Mus musculus Ythdf1 (YTH domain-containing family protein 1)

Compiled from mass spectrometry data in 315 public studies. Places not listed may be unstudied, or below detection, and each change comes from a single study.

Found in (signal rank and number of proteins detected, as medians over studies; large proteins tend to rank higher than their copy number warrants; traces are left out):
• pancreatic cancer organoids: no. 950 of 5100 (1 study)
• KP-1 cells: no. 820 of 3600 (1 study)
• KPK cells: no. 850 of 3700 (1 study)
• MPC3 cells: no. 780 of 2500 (1 study)
• small cell lung cancer cells: no. 1300 of 5700 (1 study)
• Th17 cells: no. 1300 of 6000 (1 study)
• colon (Mus musculus with Citrobacter rodentium): no. 1200 of 4700 (1 study)
• mast cells: no. 1400 of 6600 (1 study)
• hematopoietic progenitor cells: no. 1500 of 6600 (1 study)
• preCFU-E bone marrow progenitors: no. 1200 of 4400 (1 study)
• RIL-175 cells: no. 830 of 1900 (1 study)
• spermatogonia: no. 1500 of 5900 (2 studies, 1000 to 1900)
• BV-2 cells: no. 1500 of 6000 (5 studies, 680 to 3000)
• GT1-7 cells: no. 1200 of 3700 (1 study)
• lung adenocarcinoma cells: no. 1500 of 5500 (1 study)
• Th2 cells: no. 1800 of 7100 (1 study)
• bone marrow inflammatory monocytes: no. 1700 of 6700 (1 study)
• posterior presomitic mesoderm: no. 1900 of 7400 (1 study)
• Hepa 1-6 cells: no. 1700 of 6100 (2 studies, 1500 to 1900)
• immortalized bone marrow-derived macrophages: no. 1600 of 5100 (3 studies, 720 to 4000)
• preMegE bone marrow progenitors: no. 1400 of 4200 (1 study)
• blood progenitor cells: no. 2100 of 8300 (1 study)
• hippocampal CA pyramidal cell layer: no. 1400 of 3800 (1 study)
• anterior presomitic mesoderm: no. 2000 of 7500 (1 study)
• embryo: no. 1800 of 5700 (1 study)
• skin fibroblasts: no. 1700 of 5400 (1 study)
• RAW264.7 cells (Mus musculus with Streptococcus suis): no. 1300 of 2800 (1 study)
• fetal liver HSPCs: no. 1500 of 3800 (1 study)
• somites: no. 2100 of 7500 (1 study)
• forebrain excitatory neurons: no. 1700 of 4700 (1 study)
• dentate gyrus granule cell layer: no. 1500 of 3700 (1 study)
• kidney medullary cells: no. 1600 of 4200 (1 study)
• bone marrow monocytes: no. 1600 of 4100 (1 study)
• NIH-3T3 cells: no. 1800 of 4900 (5 studies, 1400 to 2800)
• TtT/GF cells: no. 1100 of 2000 (1 study)
• LM3 cells: no. 1900 of 5800 (1 study)
• liver sinusoidal endothelial cells: no. 2100 of 6500 (1 study)
• pluripotent stem cells: no. 2300 of 7000 (1 study)
• small intestine: no. 2100 of 6000 (2 studies, 1200 to 3000)
• embryonic stem cells: no. 1900 of 4900 (23 studies, middle half 1200 to 2600)
• B16-F10 cells: no. 2400 of 7400 (1 study)
• muscle stem cells: no. 2200 of 5900 (2 studies, 1900 to 2500)
• reticulocytes: no. 1300 of 2000 (1 study)
• CD8+ T cells: no. 2400 of 6800 (10 studies, middle half 1900 to 3200)
• retinal progenitor cells: no. 2000 of 4700 (1 study)
• spermatocytes: no. 2500 of 7000 (1 study)
• nucleus pulposus: no. 1900 of 4300 (1 study)
• activated splenocytes: no. 2100 of 5000 (1 study)
• head: no. 2300 of 5800 (1 study)
• CGR8 cells: no. 2300 of 6000 (1 study)
• embryonic fibroblasts: no. 2400 of 6400 (17 studies, middle half 1900 to 2900)
• pre-B cells: no. 1700 of 3000 (2 studies, 1600 to 1800)
• Hoxb8 progenitor cells: no. 2200 of 4800 (1 study)
• T cells: no. 2500 of 6100 (3 studies, 2200 to 3200)
• oocytes: no. 2200 of 4700 (2 studies, 2100 to 2300)
• cerebellum: no. 2300 of 5100 (4 studies, 1700 to 4000)
• neocortex: no. 2300 of 5100 (1 study)
• cortical neurons: no. 2400 of 5800 (4 studies, 1400 to 3800)
• activated CD4+ T cells: no. 2200 of 4600 (2 studies, 1900 to 2500)
• immortalized macrophages: no. 2300 of 4900 (1 study)
• gastruloids: no. 2300 of 5000 (1 study)
• Hoxb8-FL cells: no. 1700 of 2600 (1 study)
• MH22a cells: no. 2700 of 6300 (1 study)
• tenocytes: no. 2700 of 6200 (1 study)
• embryonic cerebral cortex: no. 2700 of 6200 (2 studies, 2100 to 3200)
• spinal cord stem cell cultures: no. 2400 of 4900 (1 study)
• primary neurons: no. 3300 of 9200 (1 study)
• activated B cells: no. 3000 of 7800 (2 studies, 2500 to 3600)
• Ba/F3 cells: no. 2500 of 5300 (2 studies)
• naive CD8+ T cells: no. 2400 of 4700 (2 studies, 2000 to 2700)
• mammary tumor cells: no. 1800 of 2700 (1 study)
• lymph node T cells: no. 2900 of 7000 (1 study)
• cortical neurons (Mus musculus with West Nile virus): no. 2400 of 4800 (1 study)
• lineage-negative bone marrow cells: no. 2200 of 4000 (1 study)
• kidney: no. 3100 of 7400 (5 studies, 2600 to 5600)
• neural stem cells: no. 2300 of 4000 (3 studies, 2200 to 3000)
• retina: no. 3000 of 7300 (3 studies, 2600 to 4400)
• bEnd.3 cells: no. 2600 of 5300 (2 studies, 2000 to 3200)
• mIMCD3 cells: no. 2700 of 5400 (1 study)
• epididymal white adipose tissue: no. 2500 of 4800 (1 study)
• bone marrow pro/pre-B cells: no. 2400 of 4200 (1 study)
• cortico-hippocampal neurons: no. 2300 of 3800 (1 study)
• B16 cells: no. 2700 of 5600 (1 study)
• cytotoxic T cells: no. 3000 of 6600 (5 studies, 1900 to 3300)
• C2C12 cells: no. 2900 of 6100 (2 studies, 2800 to 3000)
• quadriceps muscle: no. 2400 of 4000 (1 study)
• thymus: no. 3300 of 7800 (3 studies, 1700 to 5100)
• leukemia stem cells: no. 2900 of 6100 (2 studies, 2300 to 3500)
• LLC cells: no. 2800 of 5500 (1 study)
• spleen: no. 3300 of 7800 (8 studies, middle half 2400 to 4500)
• glomerulus: no. 3000 of 6300 (3 studies, 2500 to 3400)
• hepatoma cells: no. 3500 of 8600 (1 study)
• prefrontal cortex: no. 2900 of 5700 (2 studies, 2400 to 3300)
• Pfa1 cells: no. 2400 of 4100 (1 study)
• lung fibroblasts: no. 3200 of 7100 (1 study)
• IMG microglial cells: no. 3400 of 7700 (2 studies, 2900 to 3900)
• striatum: no. 3100 of 6500 (5 studies, 2600 to 4400)
• B cells: no. 3200 of 6800 (2 studies, 2500 to 3900)
• Hoxb8-derived macrophages: no. 2500 of 4300 (1 study)
• hippocampus: no. 3200 of 6500 (9 studies, middle half 2200 to 3700)
• MutuDC cells: no. 3200 of 6400 (1 study)
• spinal cord: no. 2900 of 5300 (2 studies, 2000 to 3800)
• femur: no. 3200 of 6200 (1 study)
• CD4+ T cells: no. 3400 of 7100 (6 studies, 1600 to 4600)
• round spermatids: no. 3400 of 7000 (1 study)
• NCU10K cells: no. 2400 of 3600 (1 study)
• spinal cord macrophages: no. 3700 of 8400 (1 study)
• glomerular endothelial cells: no. 2600 of 4000 (1 study)
• CLU177 cells: no. 2600 of 4100 (1 study)
• bone marrow: no. 3600 of 7600 (2 studies, 3500 to 3700)
• iKras PDAC cells: no. 3000 of 5100 (1 study)
• liver endothelial cells: no. 2700 of 4100 (1 study)
• ML-1 cells: no. 3500 of 7000 (1 study)
• BMA3.1A7 cells: no. 3100 of 5500 (1 study)
• cultured microglia: no. 3500 of 7000 (1 study)
• J774A.1 cells: no. 3300 of 5900 (1 study)
• skin: no. 3100 of 5500 (2 studies, 1800 to 4500)
• brain: no. 3500 of 6800 (12 studies, middle half 2900 to 3900)
• N9 microglia: no. 3400 of 6300 (1 study)
• pelvis: no. 3400 of 6100 (1 study)
• corpus callosum: no. 3100 of 5100 (2 studies, 2300 to 3900)
• cerebral cortex: no. 3300 of 5800 (6 studies, 1600 to 5700)
• MEF cells: no. 3100 of 5100 (1 study)
• neuroblastoma tumor: no. 4000 of 8200 (2 studies, 3800 to 4200)
• ovary: no. 3600 of 6900 (2 studies, 3500 to 3800)
• skeletal muscle: no. 3800 of 7500 (2 studies, 3200 to 4500)
• hypothalamus: no. 3500 of 6200 (4 studies, 2600 to 4000)
• lung: no. 3700 of 6800 (6 studies, 3400 to 5700)
• pancreatic islets: no. 4100 of 8400 (3 studies, 3300 to 4300)
• Neuro-2a cells: no. 3800 of 7200 (2 studies, 3500 to 4200)
• left ventricle: no. 3200 of 4900 (1 study)
• cortical GFP-negative cells: no. 3100 of 4700 (1 study)
• liver: no. 3600 of 6400 (23 studies, middle half 3100 to 4200)
• NSC-34 cells: no. 3600 of 6300 (1 study)
• heart: no. 3400 of 5500 (3 studies, 2100 to 4000)
• pancreas: no. 4000 of 7400 (2 studies, 3400 to 4500)
• diaphragm: no. 3600 of 6100 (1 study)
• forearm bone: no. 3700 of 6400 (1 study)
• macrophages: no. 3400 of 5500 (2 studies, 3200 to 3700)
• bone marrow-derived macrophages: no. 3700 of 6300 (5 studies, 2900 to 4300)
• RAW264.7 cells: no. 3400 of 5300 (3 studies, 1100 to 4300)
• fibroblasts: no. 3800 of 6400 (2 studies, 2700 to 4900)
• hippocampal neurons: no. 4300 of 8000 (1 study)
• large intestine: no. 4100 of 7300 (1 study)
• γδT17 cells: no. 3700 of 6100 (1 study)
• AML cells: no. 3600 of 5600 (1 study)
• thalamus: no. 4500 of 8800 (1 study)
• cortical astrocytes: no. 3900 of 6500 (1 study)
• visceral adipose tissue: no. 3900 of 6400 (2 studies, 2800 to 5000)
• microglia: no. 4100 of 7000 (5 studies, 1500 to 4800)
• right atrium: no. 3600 of 5500 (1 study)
• peritoneal macrophages: no. 4000 of 6800 (1 study)
• colon epithelial cells: no. 4100 of 6800 (3 studies, 2000 to 4400)
• brown adipose tissue: no. 3900 of 6300 (2 studies, 2800 to 5100)
• colon epithelium (Mus musculus with Citrobacter rodentium): no. 4000 of 6300 (1 study)
• right ventricle: no. 3600 of 5100 (1 study)
• left atrium: no. 3700 of 5500 (1 study)
• spinal cord neural stem cells: no. 3700 of 5400 (1 study)
• testis: no. 4600 of 8400 (3 studies, 2500 to 5400)
• ileum: no. 3900 of 6100 (1 study)
• glomeruli: no. 5000 of 9700 (1 study)
• subcutaneous adipose tissue: no. 4800 of 8700 (1 study)
• lung tumor: no. 3800 of 5500 (1 study)
• distal colon: no. 4100 of 6000 (1 study)
• intestine: no. 4600 of 7600 (3 studies, 2900 to 5000)
• astrocytes: no. 4100 of 6100 (1 study)
• E0771 cells: no. 4100 of 6000 (1 study)
• proximal colon: no. 4100 of 5900 (1 study)
• cardiac outflow tract: no. 4200 of 6200 (1 study)
• stomach: no. 4700 of 7700 (2 studies, 4500 to 5000)
• colon: no. 5200 of 8800 (3 studies, 2200 to 5800)
• pancreatic cancer cells: no. 4700 of 7100 (1 study)
• thoracic aorta: no. 5000 of 7900 (1 study)
• gonadal white adipocytes: no. 4900 of 7600 (1 study)
• embryo head: no. 5000 of 7400 (1 study)

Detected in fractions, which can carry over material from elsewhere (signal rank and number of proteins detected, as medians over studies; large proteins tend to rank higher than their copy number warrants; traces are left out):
• embryonic stem cells, nucleus: no. 910 of 6700 (1 study)
• embryonic stem cells, chromatin: no. 750 of 2900 (1 study)
• iKras PDAC cells, RNA-bound proteins (OOPS interface): no. 750 of 2600 (1 study)
• MH-S cells, extracellular vesicles: no. 1000 of 4300 (1 study)
• bone marrow, cytoplasm: no. 2400 of 8000 (1 study)

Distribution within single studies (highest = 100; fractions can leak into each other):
• BV-2 cells 100, cultured microglia 60, microglia 40
• fractions of neural stem cells: cytosol 100, whole 74, nucleus 36

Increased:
• LPS + IL-4 stimulation vs naive, in primary B cells from mouse lymph nodes, activated in culture: 2-fold (n=3)
• activated vs naive, in primary B cells from mouse lymph nodes: 3.3-fold (n=3)
• LPS and IL-4 (24 h) vs naive, in CD19+ B cells sorted from lymph nodes of adult C57BL/6 mice: 2.3-fold (n=3)
• anti-CD40 (40 h) vs naive, in B cells purified from lymph nodes of adult C57BL/6 mice: 1.7-fold (n=3)
• anti-CD40 + IL-4 (40 h) vs naive, in B cells purified from lymph nodes of adult C57BL/6 mice: 2-fold (n=3)
• anti-IgM (40 h) vs naive, in B cells purified from lymph nodes of adult C57BL/6 mice: 2.2-fold (n=3)
• anti-IgM + anti-CD40 (40 h) vs naive, in B cells purified from lymph nodes of adult C57BL/6 mice: 2.3-fold (n=3); this study has 2 more such comparisons
• ZNG1 mutant vs wild type, both with Beng50, in cultured mouse cells with mutant ZNG1 vs cultured mouse cells with wild-type ZNG1: 1.6-fold (n=4)
• 2iL to serum/LIF for 1 day vs 2iL, in mouse E14Tg2a embryonic stem cells: 1.6-fold (n=3)
• hepatocyte-specific Atg7 knockout vs control, in cytoplasmic fraction of livers from 3-month-old C57BL/6 mice: 2-fold
• Neisseria OMVs (50 µg/mL, 24 h) vs PBS, in mouse macrophages in culture: 2.4-fold (n=3)
• poly(I:C) (10 µg/ml, 24 h) vs untrained, in macrophages differentiated in culture from mouse Hoxb8 progenitors with M-CSF: 1.8-fold (n=4)
• postnatal day 5 vs day 2, in oocytes isolated from mouse ovaries: 1.8-fold (n=6)
• Maea conditional knockout vs wild type, in sorted blood reticulocytes of mice: 1.3-fold (n=3)
• Ypel5 conditional knockout vs wild type, in sorted blood reticulocytes of mice: 1.7-fold (n=3)
• Ube2h conditional knockout (Vav1-Cre) vs wild type, in sorted blood reticulocytes of mice: 2.5-fold (n=3)
• Maea conditional knockout (Vav1-Cre) vs wild type, in sorted blood reticulocytes of mice: 2.6-fold (n=2)

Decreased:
• 4 weeks vs 1 week of age, in brain of C57BL/6J mice: 1.5-fold (n=9)
• day 4 neutrophils vs day 0 progenitors, control cells, in neutrophils differentiated from mouse Hoxb8 cells for 4 days vs mouse Hoxb8 cell-derived progenitors, before differentiation: 2.3-fold (n=3)
• differentiated enterocyte-like state (Wnt inhibition with IWP-2) vs crypt-like state (Wnt stimulation with CHIR99021), in mini-gut organoids grown from mouse Lgr5+ intestinal stem cells in Matrigel: 2-fold (n=3)
• differentiated (Wnt inhibition, IWP-2) vs crypt-like (Wnt stimulation, CHIR99021), in mini-gut organoids grown in Matrigel from mouse Lgr5+ intestinal stem cells: 1.8-fold (n=3)
• 30% caloric restriction vs ad libitum feeding, both with vehicle, in kidney of adult male C57Bl6 mice: quantified only in ad libitum (n=5)
• valinomycin vs vehicle, in mouse NIH-3T3 fibroblasts: 2.1-fold (n=3)
• postnatal day 15 vs day 10, in oocytes isolated from mouse ovaries: 3-fold (n=6)

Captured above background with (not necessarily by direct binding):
• UV cross-linked vs non-cross-linked, R6/2 model, in RNA-bound peptides from brain cells of 12-week-old wild-type and R6/2 Huntington's disease model mice: quantified only in HD UV (n=5)
• Myc-BirA*-TRIM9 deltaRING pull-down vs Myc-BirA* alone, in streptavidin pull-downs of biotinylated proteins from cultured mouse embryonic cortical neurons: 2.4-fold (n=2)
• Myc-BirA*-TRIM67 deltaRING pull-down vs Myc-BirA* alone, in streptavidin pull-downs of biotinylated proteins from cultured mouse embryonic cortical neurons: 3.2-fold (n=2)
• BirA*-Roquin-1 pull-down vs BirA* alone, in streptavidin pull-downs of BirA*-fusion proximity labeling in mouse embryonic fibroblasts (MEFs): 44-fold (n=4)
• TurboID pull-down vs general negative control, in TurboID streptavidin pull-downs from mouse embryonic fibroblast cells: 2.5-fold (n=5)
• EU-labelled vs no-EU control, 6 h of NANOG degradation, in EU-RNA click-chemistry pull-downs from mouse embryonic stem cells: 2.3-fold (n=3)
• BirA*-TRIP6 proximity labelling vs BirA* alone, in streptavidin pull-downs of biotinylated proteins from mouse im-PSC-C2 pancreatic fibroblasts: quantified only in TRIP6 bait (n=3)
• BMAL1 pull-down vs IgG control, ZT10, in chromatin immunoprecipitates from formaldehyde-crosslinked lung of C57BL/6N mice: quantified only in BMAL1 ZT10 (n=3)
• wild-type SFPQ pull-down vs empty vector, in co-immunoprecipitations from mouse N2A cells expressing HA-tagged human SFPQ variants or empty vector: 4.2-fold (n=4)
• altSFPQ pull-down vs empty vector, in co-immunoprecipitations from mouse N2A cells expressing HA-tagged human SFPQ variants or empty vector: 4.4-fold (n=4)
• NLS-truncated SFPQ pull-down vs empty vector, in co-immunoprecipitations from mouse N2A cells expressing HA-tagged human SFPQ variants or empty vector: 4.1-fold (n=4)
• wild-type SFPQ pull-down vs empty vector, both under oxidative stress, in co-immunoprecipitations from mouse N2A cells expressing HA-tagged human SFPQ variants or empty vector: 2.5-fold (n=4)

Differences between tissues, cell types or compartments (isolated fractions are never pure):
• GFP-positive interneurons vs GFP-negative cells, both sham, in Mus musculus: 2.4-fold higher (n=6)
• kidney vs brain, in Mus musculus: 1.7-fold lower (n=2)
• mesangial cells vs endothelial cells, in Mus musculus: 1.7-fold lower (n=5)
• nucleus vs whole cell input, in mouse neural stem cells: 1.8-fold lower (n=4)
• nucleus vs cytosol, in mouse neural stem cells: 2.5-fold lower (n=4)

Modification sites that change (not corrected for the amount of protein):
• S361 phosphorylation (P59326): high KCl (56 mM, 5 min) vs low KCl (5.6 mM, 5 min), in cultured hippocampal neurons from mouse embryos (DIV21): 1.4-fold higher (n=4)